# Saccharomyces cerevisiae MAP1 Methionine aminopeptidase 1 [Q01662]

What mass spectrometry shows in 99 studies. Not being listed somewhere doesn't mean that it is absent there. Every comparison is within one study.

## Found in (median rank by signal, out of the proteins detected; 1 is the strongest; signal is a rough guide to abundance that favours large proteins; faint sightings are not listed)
- cultured cells — #560 of 3000 (87 studies, middle half 420 to 870)
- colonies — #840 of 2500 (1 study)
- meiotic cells — #940 of 2600 (1 study)

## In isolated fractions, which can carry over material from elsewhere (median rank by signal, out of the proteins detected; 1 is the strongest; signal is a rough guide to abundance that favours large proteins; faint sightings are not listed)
- cultured cells, crude membranes — #150 of 3500 (1 study)
- cultured cells, 78,000 g pellet — #170 of 2800 (1 study)
- cultured cells, 24,000 g pellet — #280 of 3400 (1 study)
- cultured cells, insoluble fraction — #340 of 3000 (2 studies, 310 to 360)
- cultured cells, polysome fraction F2 (disomes) — #200 of 920 (1 study)
- cultured cells, monosome fraction F1 — #220 of 1000 (1 study)
- cultured cells, 12,000 g pellet — #480 of 3600 (1 study)
- cultured cells, polysome fraction F4 — #230 of 810 (1 study)
- cultured cells, polysome fraction F3 — #240 of 840 (1 study)
- cultured cells, soluble fraction — #430 of 2700 (2 studies, 280 to 580)
- cultured cells, cytosol — #440 of 2600 (1 study)
- cultured cells, nucleus — #610 of 3400 (2 studies, 420 to 800)
- cultured cells, carbonate-washed membranes — #570 of 2900 (1 study)
- cultured cells, 1,000 g pellet — #730 of 3900 (1 study)
- cultured cells, chromatin — #810 of 4300 (2 studies, 610 to 1000)
- cultured cells, 6,000 g pellet — #860 of 4000 (1 study)
- cultured cells, 3,000 g pellet — #900 of 3900 (1 study)

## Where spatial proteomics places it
- cytosol — yeast cells
- ribosome — yeast cells

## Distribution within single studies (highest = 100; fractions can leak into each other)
- fractions of cultured cells: crude membranes 100, whole 40, carbonate-washed membranes 39, ER membranes, Rtn1 immunoisolation 32
- fractions of cultured cells: 78,000 g pellet 100, 24,000 g pellet 44, cytosol 26, 12,000 g pellet 25, down to 6,000 g pellet 15

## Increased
- 0.45 mM H2O2 (15 min) vs untreated, monosome fraction, in sucrose gradient fractions of formaldehyde-crosslinked cytoplasmic extracts from Saccharomyces cerevisiae BY4741 cells: 2.2-fold (n=4)
- 10 mM 3-AT (15 min) vs untreated, monosome fraction, in sucrose gradient fractions of formaldehyde-crosslinked cytoplasmic extracts from Saccharomyces cerevisiae BY4741 cells: 2.4-fold (n=4)
- spe1 deletion vs wild type, both under 6 h nitrogen starvation, in Saccharomyces cerevisiae BY4741 yeast cells: 1.6-fold (n=4)
- 37 °C vs 23 °C in wild type, in mitochondria isolated from Saccharomyces cerevisiae YPH499 cells: 1.9-fold (n=4)

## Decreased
- tunicamycin (4 h) vs untreated, in wild-type Saccharomyces cerevisiae cells grown in SCD medium: 2.1-fold (n=4)
- tunicamycin (4 h) vs untreated, in rpn4 deletion cells, in wild-type Saccharomyces cerevisiae cells grown in SCD medium: 1.7-fold (n=4)
- 42 °C for 30 min vs 25 °C, in soluble fraction of Saccharomyces cerevisiae cultures: 4.4-fold (n=6)
- 42 °C for 30 min then recovery at 25 °C vs 25 °C, in soluble fraction of Saccharomyces cerevisiae cultures: 1.7-fold (n=3)
- 46 °C for 10 min vs 25 °C, in soluble fraction of Saccharomyces cerevisiae cultures: 31-fold (n=3)
- 46 °C for 30 min vs 25 °C, in soluble fraction of Saccharomyces cerevisiae cultures: 130-fold (n=3)
- 42 °C for 60 min vs 25 °C, wild type, in Saccharomyces cerevisiae cells: 5.5-fold (n=3)
- 42 °C for 60 min vs 25 °C, Hsf1-depleted Msn2/4-deleted cells, in Saccharomyces cerevisiae cells: 40-fold (n=3)
- Hsf1 depletion with Msn2/Msn4 deletion vs wild type, at 37 °C for 60 min, in Saccharomyces cerevisiae cells: 1.8-fold (n=3)
- Hsf1 depletion with Msn2/Msn4 deletion vs wild type, at 42 °C for 60 min, in Saccharomyces cerevisiae cells: 8.5-fold (n=3)
- 41°C for 4 h vs 25°C, in wild-type, in Saccharomyces cerevisiae BY4741 cells grown in YPD: 1.5-fold (n=3)
- ethanol vs glucose as carbon source, wild type, in Saccharomyces cerevisiae cells: 2.7-fold (n=4)
- prior heat shock vs no heat shock, 1 h glucose starvation with antimycin A, in haploid Saccharomyces cerevisiae cells grown in SCD medium: 1.6-fold (n=4)

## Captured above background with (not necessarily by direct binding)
- Myc-tagged wild-type Stm1 pull-down vs control pull-down, in anti-Myc pull-downs from Saccharomyces cerevisiae cells: 4.1-fold (n=3)

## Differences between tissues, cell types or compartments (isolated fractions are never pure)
- Elo3-isolated ER membranes vs whole cell lysate, in Saccharomyces cerevisiae cells expressing Elo3 bait grown in SCD complete medium: 4.6-fold lower (n=3)
- Rtn1-isolated ER membranes vs whole cell lysate, in Saccharomyces cerevisiae cells expressing Rtn1 bait grown in SCD complete medium: 4.4-fold lower (n=3)

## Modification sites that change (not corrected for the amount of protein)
- T95 phosphorylation (Q01662): nitrogen starvation vs exponential growth, wild type, in Saccharomyces cerevisiae wild-type cells grown in synthetic dextrose complete medium: 5.6-fold lower (n=6)